## ST13 (Hsc70-interacting protein), Homo sapiens [P50502] (entries 1 to 236 of 709)

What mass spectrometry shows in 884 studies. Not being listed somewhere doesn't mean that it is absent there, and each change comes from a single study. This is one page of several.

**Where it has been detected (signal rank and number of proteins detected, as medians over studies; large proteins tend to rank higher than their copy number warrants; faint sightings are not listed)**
- K029A cells: no. 68 of 6600 (1 study)
- HCT-15 cells: no. 86 of 5900 (2 studies, 7 to 160)
- iPSC-derived midbrain progenitor cells: no. 100 of 6700 (1 study)
- telencephalic organoids: no. 100 of 5900 (1 study)
- T-ALL cells: no. 140 of 7500 (1 study)
- VL-17A cells: no. 130 of 6100 (1 study)
- neural progenitor cells: no. 130 of 5700 (3 studies, 84 to 250)
- lymphoma cell lines: no. 170 of 9100 (1 study)
- SeAx cells: no. 110 of 3500 (1 study)
- SEM cells: no. 170 of 8100 (1 study)
- double-positive cells: no. 150 of 5800 (1 study)
- colon cancer cells: no. 160 of 6100 (1 study)
- KM12C cells: no. 180 of 6800 (1 study)
- neurons: no. 160 of 5800 (1 study)
- differentiated neurons: no. 120 of 3200 (1 study)
- mammary epithelial and breast cancer cell lines: no. 140 of 4300 (1 study)
- LX-2 cells: no. 190 of 7300 (2 studies, 130 to 250)
- Flp-In T-REx 293 cells: no. 210 of 8300 (1 study)
- HFFF2 cells (Homo sapiens with Human betaherpesvirus 5): no. 190 of 6800 (1 study)
- trophectoderm-like cells: no. 230 of 8600 (1 study)
- Caco-2 cells: no. 200 of 6800 (3 studies, 120 to 310)
- kidney organoids: no. 150 of 3500 (1 study)
- pluripotent stem cells: no. 200 of 5600 (1 study)
- KM12SM cells: no. 210 of 6700 (1 study)
- Flp-In 293 cells: no. 230 of 7700 (1 study)
- NB1 cells: no. 250 of 8300 (2 studies, 130 to 360)
- IMR-32 cells: no. 150 of 3200 (1 study)
- JHOC-5 cells: no. 220 of 6900 (2 studies, 190 to 260)
- T-REx-293 cells: no. 260 of 8900 (1 study)
- BeWo b30 cells: no. 180 of 4000 (1 study)
- SW480 cells: no. 230 of 6900 (5 studies, 150 to 330)
- A2780 cells: no. 240 of 7300 (3 studies, 160 to 370)
- cholangiocytes: no. 240 of 7500 (1 study)
- brainstem organoids: no. 160 of 3000 (1 study)
- metastatic pancreatic ductal adenocarcinoma tumor: no. 240 of 7000 (1 study)
- SNU-C5 cells: no. 260 of 8000 (1 study)
- SNU-C5 cells (Homo sapiens with Escherichia coli): no. 280 of 9100 (1 study)
- ovary: no. 180 of 3600 (2 studies, 140 to 220)
- HEK293T cells: no. 230 of 6000 (26 studies, middle half 140 to 340)
- HEK293 cells: no. 250 of 6400 (23 studies, middle half 180 to 350)
- U2OS cells: no. 280 of 7400 (7 studies, 100 to 1300)
- iPSC-derived cardiomyocyte differentiation culture: no. 210 of 4400 (1 study)
- Hep3B2.1-7 cells: no. 260 of 6600 (1 study)
- Jurkat cells: no. 260 of 6500 (11 studies, middle half 170 to 310)
- THP-1 macrophages (Homo sapiens with Vaccinia virus): no. 270 of 7200 (1 study)
- DLD-1 cells: no. 260 of 6600 (5 studies, 180 to 1400)
- stem cell-derived islets: no. 220 of 4700 (1 study)
- ovarian tumor: no. 310 of 8900 (1 study)
- EA.hy926 cells: no. 290 of 7900 (2 studies, 160 to 420)
- luminal progenitor cells: no. 250 of 5800 (1 study)
- articular chondrocytes: no. 280 of 7200 (1 study)
- medulloblastoma tumor: no. 310 of 8300 (1 study)
- HT-29 cells: no. 310 of 8300 (4 studies, 250 to 2200)
- VCaP cells: no. 290 of 7100 (1 study)
- induced pluripotent stem cells: no. 300 of 7700 (9 studies, middle half 280 to 630)
- Hs 578T cells: no. 260 of 5600 (2 studies, 210 to 300)
- iPSC-derived podocytes: no. 200 of 3400 (1 study)
- HMy2.C1R cells: no. 300 of 7700 (1 study)
- UMRC-2 cells: no. 170 of 2400 (1 study)
- brain endothelial cells: no. 320 of 8500 (1 study)
- kidney endothelial cells: no. 320 of 8500 (1 study)
- LGG275 astrocytoma cells: no. 250 of 5300 (1 study)
- cardiac endothelial cells: no. 320 of 8400 (1 study)
- NBL-S cells: no. 220 of 3900 (1 study)
- HepG2 cells: no. 290 of 7000 (14 studies, middle half 220 to 370)
- cartilage chondrocytes: no. 190 of 3100 (1 study)
- lung endothelial cells: no. 320 of 8500 (1 study)
- T24 cells: no. 310 of 7700 (2 studies, 270 to 350)
- cortical organoids: no. 240 of 4800 (3 studies, 210 to 1000)
- brain organoids (Homo sapiens with Oropouche virus): no. 260 of 5200 (1 study)
- mature monocyte-derived dendritic cells: no. 220 of 3800 (1 study)
- gingival fibroblasts (Homo sapiens with Human alphaherpesvirus 1): no. 260 of 5200 (1 study)
- patient-derived tumoroids: no. 290 of 6600 (1 study)
- aortic endothelial cells: no. 330 of 8600 (1 study)
- iPSC-derived astrocytes (Homo sapiens with JC polyomavirus): no. 310 of 7600 (1 study)
- RPMI-8226 cells: no. 240 of 4500 (2 studies, 230 to 260)
- SW620 cells: no. 290 of 6500 (5 studies, 170 to 380)
- fibroblasts (Homo sapiens with human cytomegalovirus): no. 300 of 6600 (1 study)
- NCI-H660 cells: no. 360 of 9500 (1 study)
- CaOV3 cells: no. 260 of 5000 (1 study)
- K562 cells: no. 310 of 6900 (16 studies, middle half 200 to 360)
- medulla oblongata: no. 200 of 2900 (1 study)
- blood outgrowth endothelial cells: no. 340 of 8300 (1 study)
- low-grade serous ovarian carcinoma cell lines: no. 280 of 5500 (1 study)
- MCF10A cells: no. 300 of 6300 (7 studies, 170 to 800)
- ventricular zone: no. 190 of 2600 (1 study)
- infected red blood cells (Plasmodium falciparum with Homo sapiens): no. 170 of 1900 (1 study)
- adrenal gland: no. 300 of 6300 (3 studies, 290 to 800)
- MDA-MB-468 cells: no. 310 of 6700 (3 studies, 290 to 1100)
- liver endothelial cells: no. 360 of 8400 (1 study)
- brainstem: no. 240 of 4000 (1 study)
- MRC-5 cells: no. 300 of 5900 (1 study)
- EGI-1 cells: no. 300 of 5800 (1 study)
- aortic smooth muscle cells: no. 280 of 5300 (1 study)
- HCT116 cells: no. 320 of 6700 (13 studies, middle half 270 to 520)
- Caco-2 cells (Homo sapiens with Severe acute respiratory syndrome coronavirus 2): no. 280 of 5200 (3 studies, 200 to 320)
- mature monocyte-derived dendritic cells (Homo sapiens with human herpesvirus 2): no. 240 of 3800 (1 study)
- SUM159PT cells: no. 320 of 6400 (3 studies, 160 to 420)
- pancreatic β-like cell spheroids: no. 190 of 2400 (1 study)
- iPSC-derived neuronal cells: no. 340 of 7600 (1 study)
- NLF cells: no. 240 of 3600 (1 study)
- MRC-5 cells (Homo sapiens with Simian adenovirus Y25 with Severe acute respiratory syndrome coronavirus 2): no. 310 of 5900 (1 study)
- dermal fibroblasts: no. 300 of 5800 (5 studies, 190 to 940)
- BE(2)-C cells: no. 290 of 5400 (2 studies, 250 to 340)
- Huh7 cells (Homo sapiens with SARS coronavirus): no. 320 of 6500 (1 study)
- intrahepatic cholangiocarcinoma cell lines: no. 210 of 2700 (1 study)
- synovial fibroblasts: no. 190 of 2200 (1 study)
- mesangial cells: no. 340 of 6800 (1 study)
- trophoblast stem cells: no. 270 of 4400 (1 study)
- 293T cells: no. 360 of 7600 (1 study)
- monocyte-derived mature dendritic cells: no. 260 of 3900 (1 study)
- pancreatic duct-like organoids: no. 290 of 5200 (2 studies, 170 to 420)
- LNCaP cells: no. 260 of 4000 (5 studies, 210 to 540)
- urinary bladder: no. 280 of 4600 (1 study)
- 293T cells (Homo sapiens with Severe acute respiratory syndrome coronavirus 2): no. 360 of 7600 (1 study)
- monocyte-derived macrophages: no. 320 of 5800 (4 studies, 180 to 1400)
- MOLT-4 cells: no. 300 of 5000 (1 study)
- colorectal tumor: no. 380 of 8000 (2 studies, 250 to 510)
- QBI-293 cells: no. 350 of 7000 (1 study)
- OKF6/TERT1 cells: no. 270 of 4100 (1 study)
- HEK293T cells (Homo sapiens with Human immunodeficiency virus 2): no. 120 of 820 (1 study)
- monocyte-derived mature dendritic cells (Homo sapiens with Human alphaherpesvirus 2): no. 270 of 3900 (1 study)
- MEL202 R625G-DEG cells: no. 380 of 7900 (1 study)
- SNU-387 cells: no. 340 of 6300 (2 studies, 170 to 520)
- synovial membrane: no. 360 of 7000 (1 study)
- red blood cells: no. 99 of 520 (4 studies, 49 to 200)
- MM.1S cells: no. 320 of 5400 (3 studies, 170 to 460)
- OPM-2 cells: no. 390 of 8100 (1 study)
- substantia nigra: no. 310 of 5000 (2 studies)
- THP-1 macrophages: no. 310 of 4900 (7 studies, 130 to 390)
- H441 cells: no. 380 of 7600 (3 studies, 310 to 720)
- naive pluripotent stem cells: no. 290 of 4300 (1 study)
- white matter: no. 270 of 3600 (3 studies, 220 to 580)
- BT-549 cells: no. 340 of 5900 (4 studies, 210 to 910)
- neuroepithelial stem cells: no. 250 of 3200 (1 study)
- Huh7 xenograft tumor (Homo sapiens with Mus musculus): no. 300 of 4400 (1 study)
- embryonic stem cells: no. 360 of 6200 (2 studies, 240 to 470)
- induced neurons: no. 390 of 7600 (3 studies, 72 to 1200)
- endothelial colony forming cells: no. 410 of 8300 (1 study)
- NCI-H1650 cells: no. 260 of 3300 (1 study)
- A375R cells: no. 340 of 5600 (1 study)
- WM-266-4 cells: no. 230 of 2500 (1 study)
- neuroblastoma cells: no. 160 of 1200 (2 studies, 140 to 170)
- OMM2.3 cells: no. 260 of 3300 (1 study)
- HAP1 cells: no. 390 of 7100 (6 studies, 210 to 660)
- Calu-3 cells (Homo sapiens with Severe acute respiratory syndrome coronavirus 2): no. 400 of 7400 (3 studies, 280 to 840)
- H1299 cells: no. 390 of 7300 (3 studies, 85 to 400)
- HK-2 cells: no. 310 of 4600 (2 studies, 250 to 380)
- T47D cells: no. 330 of 5200 (6 studies, 180 to 610)
- occipital cortex: no. 290 of 3800 (1 study)
- PANC-1 cells: no. 380 of 6600 (5 studies, 230 to 470)
- endometrium: no. 290 of 4000 (1 study)
- CD8+ CAR-T cells: no. 370 of 6400 (1 study)
- U1 cells (Homo sapiens with Human immunodeficiency virus 1): no. 380 of 6400 (1 study)
- pancreatic stellate cells: no. 300 of 4200 (1 study)
- NALM-6 cells: no. 420 of 8100 (1 study)
- BT-474 cells: no. 360 of 5800 (4 studies, 150 to 520)
- giant cell tumor of bone cells: no. 400 of 7000 (1 study)
- pancreatic neuroendocrine neoplasm: no. 390 of 7000 (1 study)
- differentiated neural progenitor cells: no. 360 of 5900 (1 study)
- MEG-01 cells: no. 410 of 7300 (2 studies, 400 to 410)
- AML cells: no. 360 of 5700 (3 studies, 210 to 410)
- IGROV1 cells: no. 340 of 5200 (1 study)
- A375 cells: no. 370 of 5900 (6 studies, 260 to 580)
- SNU-423 cells: no. 390 of 6600 (1 study)
- brain: no. 330 of 4700 (3 studies, 210 to 480)
- ARPE-19 cells: no. 390 of 6600 (2 studies, 380 to 400)
- placenta: no. 220 of 2000 (2 studies, 210 to 220)
- KM12 cells: no. 400 of 6700 (1 study)
- HUVEC: no. 410 of 7300 (4 studies, 320 to 520)
- tumor: no. 380 of 6200 (1 study)
- SK-BR-3 cells: no. 370 of 5700 (2 studies, 190 to 540)
- mural thrombus: no. 200 of 1700 (1 study)
- iPSC-derived neural cells: no. 450 of 8300 (1 study)
- CD4+ T cells: no. 440 of 7700 (3 studies, 430 to 1300)
- parietal cortex: no. 300 of 3700 (1 study)
- ovarian clear cell carcinoma cells: no. 390 of 6100 (1 study)
- Merkel cell carcinoma xenograft tumor (Homo sapiens with Mus musculus): no. 520 of 11000 (1 study)
- HFFF2 cells: no. 410 of 6700 (1 study)
- HEK293T cells (Homo sapiens with Human immunodeficiency virus 1): no. 140 of 800 (1 study)
- monocyte-derived mature dendritic cells (Homo sapiens with Human alphaherpesvirus 1): no. 320 of 3900 (1 study)
- GSC456 glioblastoma stem cells: no. 430 of 7000 (1 study)
- LP-1 cells: no. 460 of 8100 (1 study)
- skin tumor: no. 420 of 6500 (1 study)
- CD4+CCR6+ T cells: no. 360 of 5000 (1 study)
- Ishikawa cells: no. 430 of 6800 (1 study)
- HaCaT cells (Homo sapiens with Human alphaherpesvirus 1): no. 400 of 5800 (1 study)
- A549-ACE2 cells (Homo sapiens with Severe acute respiratory syndrome coronavirus 2): no. 420 of 6300 (1 study)
- HPNE cells: no. 370 of 4900 (1 study)
- MCF7 and T47D cells: no. 450 of 7400 (1 study)
- retina: no. 340 of 4100 (2 studies, 240 to 430)
- cortical plate: no. 270 of 2600 (1 study)
- colon: no. 350 of 4400 (3 studies, 340 to 1400)
- HEL cells: no. 390 of 5500 (1 study)
- hippocampal graft (Homo sapiens with Mus musculus): no. 470 of 7600 (1 study)
- skin-derived mast cells: no. 340 of 4100 (1 study)
- 22Rv1 cells: no. 350 of 4200 (6 studies, 220 to 820)
- SK-MEL-28 cells: no. 450 of 7000 (2 studies, 310 to 590)
- SW1463 cells: no. 500 of 8600 (1 study)
- BT-20 cells: no. 490 of 8100 (1 study)
- THP-1 cells (Homo sapiens with Mycobacterium marinum): no. 300 of 3100 (1 study)
- surgical drain fluid: no. 220 of 1700 (1 study)
- Ewing sarcoma xenograft tumors (Homo sapiens with Mus musculus): no. 400 of 5600 (1 study)
- U937 cells: no. 390 of 5100 (4 studies, 200 to 1600)
- AGS cells: no. 400 of 5300 (3 studies, 390 to 790)
- primary hepatocytes: no. 400 of 5400 (2 studies, 370 to 430)
- JSQ-3 cells: no. 310 of 3300 (1 study)
- urothelial cells: no. 480 of 7500 (1 study)
- mammary xenograft tumor (Homo sapiens with Mus musculus): no. 500 of 8100 (1 study)
- iPSC-derived cardiomyocytes: no. 440 of 6200 (5 studies, 120 to 640)
- pericytes (Homo sapiens with Severe acute respiratory syndrome coronavirus 2): no. 450 of 6500 (1 study)
- right atrium: no. 410 of 5200 (2 studies, 400 to 410)
- white blood cells: no. 260 of 2100 (2 studies, 190 to 330)
- pericytes (Homo sapiens with Human immunodeficiency virus 1 with Severe acute respiratory syndrome coronavirus 2): no. 460 of 6500 (1 study)
- THP-1 cells: no. 440 of 5900 (9 studies, middle half 350 to 780)
- neural retina: no. 160 of 810 (1 study)
- Caki-1 cells: no. 270 of 2200 (1 study)
- temporal lobe: no. 350 of 3800 (1 study)
- left atrium: no. 420 of 5300 (1 study)
- MV4-11 cells: no. 470 of 6700 (3 studies, 170 to 760)
- IMR-90 cells: no. 530 of 8500 (1 study)
- MIA PaCa-2 cells: no. 410 of 5100 (7 studies, 200 to 1100)
- sperm: no. 330 of 3300 (4 studies, 140 to 410)
- MelJuSo cells: no. 470 of 6700 (1 study)
- PSN1 cells: no. 550 of 8900 (1 study)
- OCI cells: no. 310 of 2900 (1 study)
- UM-UC-3 cells: no. 420 of 5200 (1 study)
- anus: no. 300 of 2600 (1 study)
- thoracic aorta: no. 480 of 6800 (1 study)
- mature monocyte-derived dendritic cells (Homo sapiens with human herpesvirus 1): no. 360 of 3800 (1 study)
- motor cortex: no. 330 of 3000 (1 study)
- LM2 cells: no. 510 of 7400 (1 study)
- astrocytes: no. 370 of 4000 (3 studies, 290 to 700)
- sonicate fluid: no. 310 of 2700 (1 study)
- A549 cells: no. 490 of 6700 (20 studies, middle half 360 to 700)
- urothelial cells (Homo sapiens with BK polyomavirus): no. 520 of 7500 (1 study)